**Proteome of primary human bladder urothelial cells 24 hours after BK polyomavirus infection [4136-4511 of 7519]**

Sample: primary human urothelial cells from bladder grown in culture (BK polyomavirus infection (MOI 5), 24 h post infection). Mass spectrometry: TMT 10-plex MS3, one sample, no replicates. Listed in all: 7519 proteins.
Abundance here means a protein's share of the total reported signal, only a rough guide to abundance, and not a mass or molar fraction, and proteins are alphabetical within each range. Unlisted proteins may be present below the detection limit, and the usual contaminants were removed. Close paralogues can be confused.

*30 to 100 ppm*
{"gene_name": "AAMDC", "accession": "E9PR47"}
{"gene_name": "ABAT", "accession": "H3BNQ7"}
{"gene_name": "ABL2", "accession": "P42684"}
{"gene_name": "ADISSP", "accession": "Q9GZN8"}
{"gene_name": "ADNP2", "accession": "Q6IQ32"}
{"gene_name": "ADO", "accession": "Q96SZ5"}
{"gene_name": "ADPRH", "accession": "P54922"}
{"gene_name": "AGO4", "accession": "Q9HCK5"}
{"gene_name": "AHDC1", "accession": "Q5TGY3"}
{"gene_name": "AHR", "accession": "P35869"}
{"gene_name": "AIDA", "accession": "Q96BJ3"}
{"gene_name": "AKAP10", "accession": "O43572"}
{"gene_name": "ALAS1", "accession": "P13196"}
{"gene_name": "AMD1", "accession": "P17707"}
{"gene_name": "ANKRD13A", "accession": "Q8IZ07"}
{"gene_name": "ANKRD28", "accession": "O15084"}
{"gene_name": "APAF1", "accession": "O14727"}
{"gene_name": "APPL2", "accession": "Q8NEU8"}
{"gene_name": "ARAF", "accession": "P10398"}
{"gene_name": "ARGLU1", "accession": "Q9NWB6"}
{"gene_name": "ARL15", "accession": "Q9NXU5"}
{"gene_name": "ASPSCR1", "accession": "Q9BZE9"}
{"gene_name": "ATG13", "accession": "O75143"}
{"gene_name": "ATG2B", "accession": "Q96BY7"}
{"gene_name": "AUP1", "accession": "Q9Y679"}
{"gene_name": "BLM", "accession": "P54132"}
{"gene_name": "BLTP2", "accession": "Q14667"}
{"gene_name": "BORCS5", "accession": "Q969J3"}
{"gene_name": "BRAF", "accession": "P15056"}
{"gene_name": "BRD1", "accession": "O95696"}
{"gene_name": "BRPF1", "accession": "P55201"}
{"gene_name": "C19orf53", "accession": "Q9UNZ5"}
{"gene_name": "C1orf52", "accession": "Q8N6N3"}
{"gene_name": "C8orf76", "accession": "Q96K31"}
{"gene_name": "CAAP1", "accession": "Q9H8G2"}
{"gene_name": "CABIN1", "accession": "Q9Y6J0"}
{"gene_name": "CACTIN", "accession": "Q8WUQ7"}
{"gene_name": "CACUL1", "accession": "Q86Y37"}
{"gene_name": "CADPS", "accession": "Q9ULU8"}
{"gene_name": "CASP7", "accession": "P55210"}
{"gene_name": "CCNL2", "accession": "Q96S94"}
{"gene_name": "CCS", "accession": "O14618"}
{"gene_name": "CDCA8", "accession": "Q53HL2"}
{"gene_name": "CDK12", "accession": "Q9NYV4"}
{"gene_name": "CDK5", "accession": "Q00535"}
{"gene_name": "CDK8", "accession": "P49336"}
{"gene_name": "CDKN2AIPNL", "accession": "Q96HQ2"}
{"gene_name": "CELF1", "accession": "G5EA30"}
{"gene_name": "CENPC", "accession": "Q03188"}
{"gene_name": "CEP135", "accession": "Q66GS9"}
{"gene_name": "CEP41", "accession": "Q9BYV8"}
{"gene_name": "CEP44", "accession": "Q9C0F1"}
{"gene_name": "CEP85", "accession": "Q6P2H3"}
{"gene_name": "CES2", "accession": "O00748"}
{"gene_name": "CHEK1", "accession": "O14757"}
{"gene_name": "CHM", "accession": "P24386"}
{"gene_name": "CHMP4C", "accession": "Q96CF2"}
{"gene_name": "CIAO2B", "accession": "Q9Y3D0"}
{"gene_name": "CLTA", "accession": "P09496"}
{"gene_name": "CLYBL", "accession": "Q8N0X4"}
{"gene_name": "CNPY3", "accession": "Q9BT09"}
{"gene_name": "COL12A1", "accession": "Q99715"}
{"gene_name": "COMMD9", "accession": "Q9P000"}
{"gene_name": "COX6B1", "accession": "P14854"}
{"gene_name": "CRACR2A", "accession": "Q9BSW2"}
{"gene_name": "CRELD2", "accession": "Q6UXH1"}
{"gene_name": "CRIM1", "accession": "Q9NZV1"}
{"gene_name": "CRIP2", "accession": "P52943"}
{"gene_name": "CSNK1G1", "accession": "U3KQB3"}
{"gene_name": "CTDSPL2", "accession": "Q05D32"}
{"gene_name": "CTIF", "accession": "O43310"}
{"gene_name": "CYP20A1", "accession": "Q6UW02"}
{"gene_name": "DAG1", "accession": "Q14118"}
{"gene_name": "DCAF6", "accession": "Q58WW2"}
{"gene_name": "DCP1B", "accession": "Q8IZD4"}
{"gene_name": "DEF6", "accession": "Q9H4E7"}
{"gene_name": "DENND2B", "accession": "P78524"}
{"gene_name": "DENND4A", "accession": "Q7Z401"}
{"gene_name": "DERPC", "accession": "P0CG12"}
{"gene_name": "DHX57", "accession": "Q6P158"}
{"gene_name": "DLG3", "accession": "Q92796"}
{"gene_name": "DMAC2", "accession": "Q9NW81"}
{"gene_name": "DMAP1", "accession": "Q9NPF5"}
{"gene_name": "DNAJB2", "accession": "P25686"}
{"gene_name": "DNAJC19", "accession": "Q96DA6"}
{"gene_name": "DOCK6", "accession": "Q96HP0"}
{"gene_name": "DPY19L1", "accession": "Q2PZI1"}
{"gene_name": "DSCC1", "accession": "Q9BVC3"}
{"gene_name": "DUS3L", "accession": "Q96G46"}
{"gene_name": "DUSP3", "accession": "P51452"}
{"gene_name": "DYNLT2B", "accession": "Q8WW35"}
{"gene_name": "ECE1", "accession": "P42892"}
{"gene_name": "EEF2K", "accession": "O00418"}
{"gene_name": "EI24", "accession": "O14681"}
{"gene_name": "EIF1AD", "accession": "Q8N9N8"}
{"gene_name": "ELMO2", "accession": "Q96JJ3"}
{"gene_name": "ELMOD2", "accession": "Q8IZ81"}
{"gene_name": "EMC8", "accession": "O43402"}
{"gene_name": "ENTPD5", "accession": "O75356"}
{"gene_name": "EPB41L4B", "accession": "Q9H329"}
{"gene_name": "EXOC6", "accession": "Q8TAG9"}
{"gene_name": "EXOSC9", "accession": "Q06265"}
{"gene_name": "EZH2", "accession": "Q15910"}
{"gene_name": "FAM111A", "accession": "Q96PZ2"}
{"gene_name": "FAM234A", "accession": "Q9H0X4"}
{"gene_name": "FBXL20", "accession": "Q96IG2"}
{"gene_name": "FBXL6", "accession": "Q8N531"}
{"gene_name": "FNBP1", "accession": "Q96RU3"}
{"gene_name": "GADD45GIP1", "accession": "Q8TAE8"}
{"gene_name": "GALM", "accession": "Q96C23"}
{"gene_name": "GANC", "accession": "Q8TET4"}
{"gene_name": "GATA3", "accession": "P23771"}
{"gene_name": "GATD1", "accession": "Q8NB37"}
{"gene_name": "GLT8D1", "accession": "Q68CQ7"}
{"gene_name": "GMEB2", "accession": "Q9UKD1"}
{"gene_name": "GMIP", "accession": "Q9P107"}
{"gene_name": "GNA12", "accession": "Q03113"}
{"gene_name": "GNB1", "accession": "P62873"}
{"gene_name": "GOLM2", "accession": "Q6P4E1"}
{"gene_name": "GOSR2", "accession": "E7EQ34"}
{"gene_name": "GPT2", "accession": "Q8TD30"}
{"gene_name": "GRAMD1A", "accession": "M0QZ12"}
{"gene_name": "GRB10", "accession": "Q13322"}
{"gene_name": "GTF2B", "accession": "Q00403"}
{"gene_name": "H2BC20P", "accession": "Q6DN03"}
{"gene_name": "H6PD", "accession": "O95479"}
{"gene_name": "HACD3", "accession": "Q9P035"}
{"gene_name": "HIP1", "accession": "O00291"}
{"gene_name": "HIVEP2", "accession": "P31629"}
{"gene_name": "HLA-E", "accession": "P13747"}
{"gene_name": "HM13", "accession": "Q8TCT9"}
{"gene_name": "HMGN5", "accession": "P82970"}
{"gene_name": "HOMER1", "accession": "Q86YM7"}
{"gene_name": "HS1BP3", "accession": "Q53T59"}
{"gene_name": "IAH1", "accession": "Q2TAA2"}
{"gene_name": "IFFO2", "accession": "Q5TF58"}
{"gene_name": "IFT172", "accession": "Q9UG01"}
{"gene_name": "IMP4", "accession": "Q96G21"}
{"gene_name": "ING2", "accession": "Q9H160"}
{"gene_name": "INPP4A", "accession": "Q96PE3"}
{"gene_name": "IPO8", "accession": "O15397"}
{"gene_name": "IRS2", "accession": "Q9Y4H2"}
{"gene_name": "ISG20L2", "accession": "Q9H9L3"}
{"gene_name": "JUNB", "accession": "P17275"}
{"gene_name": "KANK2", "accession": "Q63ZY3"}
{"gene_name": "KHDRBS3", "accession": "O75525"}
{"gene_name": "KIAA1191", "accession": "Q96A73"}
{"gene_name": "KIF16B", "accession": "Q96L93"}
{"gene_name": "KIF3C", "accession": "O14782"}
{"gene_name": "KIFC3", "accession": "Q9BVG8"}
{"gene_name": "KLHL7", "accession": "Q8IXQ5"}
{"gene_name": "KTI12", "accession": "Q96EK9"}
{"gene_name": "L3MBTL3", "accession": "Q96JM7"}
{"gene_name": "LARP6", "accession": "Q9BRS8"}
{"gene_name": "LIG4", "accession": "P49917"}
{"gene_name": "LIN7A", "accession": "O14910"}
{"gene_name": "LONP2", "accession": "Q86WA8"}
{"gene_name": "LRATD2", "accession": "Q96KN1"}
{"gene_name": "LRP8", "accession": "Q14114"}
{"gene_name": "LRRC1", "accession": "Q9BTT6"}
{"gene_name": "LRRC41", "accession": "Q15345"}
{"gene_name": "LSM12", "accession": "Q3MHD2"}
{"gene_name": "LSM14A", "accession": "Q8ND56"}
{"gene_name": "LSM6", "accession": "P62312"}
{"gene_name": "LTBP2", "accession": "Q14767"}
{"gene_name": "LYPD3", "accession": "O95274"}
{"gene_name": "MALT1", "accession": "Q9UDY8"}
{"gene_name": "MAP2K7", "accession": "O14733"}
{"gene_name": "MAP3K5", "accession": "Q99683"}
{"gene_name": "MASTL", "accession": "Q96GX5"}
{"gene_name": "MAVS", "accession": "Q7Z434"}
{"gene_name": "MB21D2", "accession": "Q8IYB1"}
{"gene_name": "MBOAT7", "accession": "Q96N66"}
{"gene_name": "MCEE", "accession": "Q96PE7"}
{"gene_name": "MCFD2", "accession": "Q8NI22"}
{"gene_name": "MCU", "accession": "Q8NE86"}
{"gene_name": "ME3", "accession": "Q16798"}
{"gene_name": "MED10", "accession": "Q9BTT4"}
{"gene_name": "MED22", "accession": "Q15528"}
{"gene_name": "MED31", "accession": "Q9Y3C7"}
{"gene_name": "MGAT1", "accession": "P26572"}
{"gene_name": "MGST1", "accession": "P10620"}
{"gene_name": "Mgu", "accession": "P10746"}
{"gene_name": "MICU2", "accession": "Q8IYU8"}
{"gene_name": "MIER1", "accession": "Q8N108"}
{"gene_name": "MMGT1", "accession": "Q8N4V1"}
{"gene_name": "MMTAG2", "accession": "Q9BU76"}
{"gene_name": "MPZL2", "accession": "O60487"}
{"gene_name": "MRPL2", "accession": "Q5T653"}
{"gene_name": "MRPL22", "accession": "J3KQY1"}
{"gene_name": "MRPL38", "accession": "Q96DV4"}
{"gene_name": "MRPL58", "accession": "Q14197"}
{"gene_name": "MRPS16", "accession": "Q9Y3D3"}
{"gene_name": "MRPS18A", "accession": "Q9NVS2"}
{"gene_name": "MRPS25", "accession": "P82663"}
{"gene_name": "MT-ND1", "accession": "P03886"}
{"gene_name": "MTA3", "accession": "Q9BTC8"}
{"gene_name": "MTMR10", "accession": "Q9NXD2"}
{"gene_name": "MTRFR", "accession": "Q9H3J6"}
{"gene_name": "MTSS1", "accession": "O43312"}
{"gene_name": "MUL1", "accession": "Q969V5"}
{"gene_name": "MX1", "accession": "P20591"}
{"gene_name": "MYD88", "accession": "Q99836"}
{"gene_name": "MYO9A", "accession": "B2RTY4"}
{"gene_name": "NAA16", "accession": "Q6N069"}
{"gene_name": "NAT1", "accession": "F5H5R8"}
{"gene_name": "NDC1", "accession": "Q9BTX1"}
{"gene_name": "NDUFB5", "accession": "H0Y886"}
{"gene_name": "NDUFS5", "accession": "O43920"}
{"gene_name": "NECAP2", "accession": "Q9NVZ3"}
{"gene_name": "NECTIN1", "accession": "Q15223"}
{"gene_name": "NEDD4", "accession": "P46934"}
{"gene_name": "NFATC2IP", "accession": "Q8NCF5"}
{"gene_name": "NFIA", "accession": "Q12857"}
{"gene_name": "NFU1", "accession": "Q9UMS0"}
{"gene_name": "NIP7", "accession": "Q9Y221"}
{"gene_name": "NME3", "accession": "Q13232"}
{"gene_name": "NOSIP", "accession": "Q9Y314"}
{"gene_name": "NPAT", "accession": "Q14207"}
{"gene_name": "NSMAF", "accession": "Q92636"}
{"gene_name": "NSUN6", "accession": "Q8TEA1"}
{"gene_name": "NTMT1", "accession": "Q9BV86"}
{"gene_name": "NUBP1", "accession": "P53384"}
{"gene_name": "NUDCD2", "accession": "Q8WVJ2"}
{"gene_name": "NUDT2", "accession": "P50583"}
{"gene_name": "NUDT21", "accession": "O43809"}
{"gene_name": "NUFIP1", "accession": "Q9UHK0"}
{"gene_name": "NUP42", "accession": "O15504"}
{"gene_name": "OFD1", "accession": "O75665"}
{"gene_name": "ORC2", "accession": "Q13416"}
{"gene_name": "ORC4", "accession": "O43929"}
{"gene_name": "P3H4", "accession": "Q92791"}
{"gene_name": "PAIP1", "accession": "Q9H074"}
{"gene_name": "PAK1IP1", "accession": "Q9NWT1"}
{"gene_name": "PAN3", "accession": "Q58A45"}
{"gene_name": "PAPSS2", "accession": "O95340"}
{"gene_name": "PAWR", "accession": "Q96IZ0"}
{"gene_name": "PDLIM2", "accession": "Q96JY6"}
{"gene_name": "PDP1", "accession": "Q9P0J1"}
{"gene_name": "PDZRN3", "accession": "Q9UPQ7"}
{"gene_name": "PELO", "accession": "Q9BRX2"}
{"gene_name": "PEX3", "accession": "P56589"}
{"gene_name": "PHKG2", "accession": "J3KNN3"}
{"gene_name": "PHLPP1", "accession": "O60346"}
{"gene_name": "PIH1D1", "accession": "Q9NWS0"}
{"gene_name": "PIK3CA", "accession": "P42336"}
{"gene_name": "PIP5K1A", "accession": "A6PW57"}
{"gene_name": "PLEKHA6", "accession": "Q5VTI5"}
{"gene_name": "PLEKHF2", "accession": "Q9H8W4"}
{"gene_name": "POLL", "accession": "Q9UGP5"}
{"gene_name": "POLR2E", "accession": "P19388"}
{"gene_name": "POLR2H", "accession": "P52434"}
{"gene_name": "POLR3C", "accession": "Q9BUI4"}
{"gene_name": "POLR3F", "accession": "Q9H1D9"}
{"gene_name": "PPIL3", "accession": "H7BZ14"}
{"gene_name": "PPP1R13B", "accession": "Q96KQ4"}
{"gene_name": "PPP1R2", "accession": "P41236"}
{"gene_name": "PQBP1", "accession": "O60828"}
{"gene_name": "PRC1", "accession": "O43663"}
{"gene_name": "PRIM1", "accession": "P49642"}
{"gene_name": "PRKD2", "accession": "Q9BZL6"}
{"gene_name": "PRPF38B", "accession": "Q5VTL8"}
{"gene_name": "PSMG2", "accession": "Q969U7"}
{"gene_name": "PTEN", "accession": "P60484"}
{"gene_name": "PTGS1", "accession": "P23219"}
{"gene_name": "PTS", "accession": "Q03393"}
{"gene_name": "PUDP", "accession": "Q08623"}
{"gene_name": "RAB2B", "accession": "Q8WUD1"}
{"gene_name": "RAB43", "accession": "Q86YS6"}
{"gene_name": "RAB9A", "accession": "P51151"}
{"gene_name": "RAP1GAP2", "accession": "Q684P5"}
{"gene_name": "RASA3", "accession": "Q14644"}
{"gene_name": "RBM18", "accession": "Q96H35"}
{"gene_name": "RBM3", "accession": "P98179"}
{"gene_name": "RBMS1", "accession": "B4DN88"}
{"gene_name": "RCL1", "accession": "Q9Y2P8"}
{"gene_name": "RGS10", "accession": "O43665"}
{"gene_name": "RIDA", "accession": "P52758"}
{"gene_name": "RIOK1", "accession": "Q9BRS2"}
{"gene_name": "RIPK4", "accession": "P57078"}
{"gene_name": "RMDN3", "accession": "Q96TC7"}
{"gene_name": "RNF14", "accession": "Q9UBS8"}
{"gene_name": "RNF167", "accession": "Q9H6Y7"}
{"gene_name": "RPS6KA4", "accession": "O75676"}
{"gene_name": "RPS6KA5", "accession": "O75582"}
{"gene_name": "RPUSD4", "accession": "Q96CM3"}
{"gene_name": "RRP36", "accession": "Q96EU6"}
{"gene_name": "RSRC1", "accession": "Q96IZ7"}
{"gene_name": "RSRC2", "accession": "Q7L4I2"}
{"gene_name": "RUFY3", "accession": "Q7L099"}
{"gene_name": "SAMD4B", "accession": "Q5PRF9"}
{"gene_name": "SDF2L1", "accession": "Q9HCN8"}
{"gene_name": "SDF4", "accession": "Q9BRK5"}
{"gene_name": "SDSL", "accession": "Q96GA7"}
{"gene_name": "SEC24A", "accession": "O95486"}
{"gene_name": "SERGEF", "accession": "Q9UGK8"}
{"gene_name": "SH3BGRL", "accession": "O75368"}
{"gene_name": "SH3BP2", "accession": "P78314"}
{"gene_name": "SHCBP1", "accession": "Q8NEM2"}
{"gene_name": "SIK3", "accession": "H0Y4E8"}
{"gene_name": "SLC30A5", "accession": "Q8TAD4"}
{"gene_name": "SLC30A9", "accession": "Q6PML9"}
{"gene_name": "SLC35B2", "accession": "Q8TB61"}
{"gene_name": "SMAD4", "accession": "Q13485"}
{"gene_name": "SMARCAL1", "accession": "Q9NZC9"}
{"gene_name": "SMCR8", "accession": "Q8TEV9"}
{"gene_name": "SNTB1", "accession": "Q13884"}
{"gene_name": "SNX30", "accession": "Q5VWJ9"}
{"gene_name": "SP3", "accession": "Q02447"}
{"gene_name": "SPG21", "accession": "Q9NZD8"}
{"gene_name": "SPOCK1", "accession": "Q08629"}
{"gene_name": "SRXN1", "accession": "Q9BYN0"}
{"gene_name": "STK17A", "accession": "Q9UEE5"}
{"gene_name": "STX4", "accession": "Q12846"}
{"gene_name": "STX8", "accession": "Q9UNK0"}
{"gene_name": "SUPT4H1", "accession": "P63272"}
{"gene_name": "SYNJ2", "accession": "O15056"}
{"gene_name": "TAP1", "accession": "Q03518"}
{"gene_name": "TAP2", "accession": "Q03519"}
{"gene_name": "TAPBP", "accession": "O15533"}
{"gene_name": "TAX1BP3", "accession": "O14907"}
{"gene_name": "TBC1D10B", "accession": "Q4KMP7"}
{"gene_name": "TBCEL", "accession": "Q5QJ74"}
{"gene_name": "TBCK", "accession": "Q8TEA7"}
{"gene_name": "TCIRG1", "accession": "Q13488"}
{"gene_name": "TCP11L1", "accession": "E9PJ55"}
{"gene_name": "TDRKH", "accession": "Q9Y2W6"}
{"gene_name": "TERF2IP", "accession": "Q9NYB0"}
{"gene_name": "TGFBR2", "accession": "P37173"}
{"gene_name": "TIA1", "accession": "P31483"}
{"gene_name": "TIMM10B", "accession": "Q9Y5J6"}
{"gene_name": "TIMM9", "accession": "Q9Y5J7"}
{"gene_name": "TLK1", "accession": "Q9UKI8"}
{"gene_name": "TM9SF1", "accession": "E9PSI1"}
{"gene_name": "TMA16", "accession": "H0Y9X1"}
{"gene_name": "TMEM126A", "accession": "Q9H061"}
{"gene_name": "TMEM131", "accession": "Q92545"}
{"gene_name": "TMEM181", "accession": "Q9P2C4"}
{"gene_name": "TMEM63B", "accession": "Q5T3F8"}
{"gene_name": "TMEM87B", "accession": "Q96K49"}
{"gene_name": "TMEM9B", "accession": "Q9NQ34"}
{"gene_name": "TNFRSF10B", "accession": "O14763"}
{"gene_name": "TOR1A", "accession": "O14656"}
{"gene_name": "TSEN54", "accession": "Q7Z6J9"}
{"gene_name": "TSPYL1", "accession": "Q9H0U9"}
{"gene_name": "TST", "accession": "Q16762"}
{"gene_name": "TTC39C", "accession": "Q8N584"}
{"gene_name": "TTI2", "accession": "Q6NXR4"}
{"gene_name": "TTN", "accession": "Q8WZ42"}
{"gene_name": "TUBGCP6", "accession": "Q96RT7"}
{"gene_name": "UBE2C", "accession": "O00762"}
{"gene_name": "UBN1", "accession": "Q9NPG3"}
{"gene_name": "UCC1", "accession": "A4D1W8"}
{"gene_name": "UGGT2", "accession": "Q9NYU1"}
{"gene_name": "UTP23", "accession": "Q9BRU9"}
{"gene_name": "UTP25", "accession": "Q68CQ4"}
{"gene_name": "VARS2", "accession": "Q5ST30"}
{"gene_name": "VAT1L", "accession": "Q9HCJ6"}
{"gene_name": "VPS37A", "accession": "Q8NEZ2"}
{"gene_name": "VTI1B", "accession": "Q9UEU0"}
{"gene_name": "WASHC3", "accession": "Q9Y3C0"}
{"gene_name": "WDR19", "accession": "Q8NEZ3"}
{"gene_name": "WDR89", "accession": "Q96FK6"}
{"gene_name": "WNT5A", "accession": "P41221"}
{"gene_name": "YIPF3", "accession": "E7EQR8"}
{"gene_name": "YKT6", "accession": "O15498"}
{"gene_name": "ZER1", "accession": "Q7Z7L7"}
{"gene_name": "ZFC3H1", "accession": "O60293"}
{"gene_name": "ZFP36L1", "accession": "Q07352"}
{"gene_name": "ZFYVE9", "accession": "O95405"}
{"gene_name": "ZNF143", "accession": "P52747"}
{"gene_name": "ZNF318", "accession": "Q5VUA4"}
{"gene_name": "ZNF532", "accession": "Q9HCE3"}
{"gene_name": "ZNF787", "accession": "Q6DD87"}
{"gene_name": "ZNRD2", "accession": "O60232"}
{"gene_name": "ZWILCH", "accession": "Q9H900"}